**Rattus norvegicus Secretogranin-2 (Scg2) [P10362]**

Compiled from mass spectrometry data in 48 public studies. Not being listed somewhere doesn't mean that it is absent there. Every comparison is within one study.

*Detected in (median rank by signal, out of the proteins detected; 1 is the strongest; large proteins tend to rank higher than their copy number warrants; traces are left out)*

  hypothalamus	#1 of 77 (1 study)
  neurointermediate lobe of pituitary	#22 of 7400 (2 studies, 19 to 24)
  cultured neuronal cells	#21 of 6300 (1 study)
  amygdala	#4 of 76 (1 study)
  prefrontal cortex	#5 of 64 (1 study)
  dorsal striatum	#6 of 66 (1 study)
  PC12 cells	#77 of 3600 (3 studies, 43 to 110)
  spleen	#290 of 2600 (1 study)
  nucleus accumbens	#400 of 4600 (3 studies, 4 to 940)
  INS-1 832/13 cells	#350 of 3200 (1 study)
  cerebrospinal fluid	#200 of 730 (2 studies, 110 to 300)
  spinal dorsal horn	#370 of 1700 (1 study)
  visual cortex	#410 of 1900 (1 study)
  hippocampus	#760 of 4200 (10 studies, middle half 530 to 850)
  spinal cord	#830 of 4900 (5 studies, 1 to 2100)
  lung	#800 of 2700 (1 study)
  medial amygdala	#1100 of 4500 (1 study)
  medial prefrontal cortex	#1100 of 4500 (1 study)
  frontal cortex	#1300 of 5800 (2 studies, 850 to 1800)
  cerebellar white matter	#1200 of 4900 (1 study)
  cortical neurons	#1300 of 4700 (1 study)
  brain	#1200 of 3300 (8 studies, middle half 830 to 1600)
  INS-1E cells	#1700 of 6300 (2 studies, 960 to 2500)
  neocortex	#1400 of 3300 (1 study)
  cerebellum molecular layer	#1800 of 5100 (1 study)
  lateral septum	#2000 of 3800 (1 study)
  INS-1 cells	#2600 of 5000 (1 study)
  cerebral cortex	#2700 of 3900 (1 study)

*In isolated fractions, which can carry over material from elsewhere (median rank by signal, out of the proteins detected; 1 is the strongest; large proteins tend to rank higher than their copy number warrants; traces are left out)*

  cultured neuronal cells, culture medium	#2 of 2900 (1 study)
  PC12 cells, culture medium	#7 of 1600 (2 studies, 3 to 11)
  INS-1E cells, membranes	#1000 of 9300 (1 study)
  frontal cortex, synaptosomes	#1400 of 6700 (1 study)
  INS-1E cells, nucleus	#1800 of 9300 (1 study)

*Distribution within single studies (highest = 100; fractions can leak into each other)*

  spleen 100, lung 81, liver 65, brain 32
  fractions of INS-1E cells: membranes 100, nucleus 62, whole 31, cytoplasm 8

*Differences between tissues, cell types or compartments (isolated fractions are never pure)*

  Rattus norvegicus brain | synaptic vesicle fraction vs synaptosome fraction | 4.8-fold lower (n=3)
  Rattus norvegicus | brain vs liver | quantified only in brain (n=3)
  Rattus norvegicus INS-1E cells | cytoplasm vs total lysate | 5.9-fold lower (n=3)
  Rattus norvegicus INS-1E cells | membrane fraction vs total lysate | 2.6-fold higher (n=3)
  Rattus norvegicus INS-1E cells | nucleus vs total lysate | 1.8-fold higher (n=3)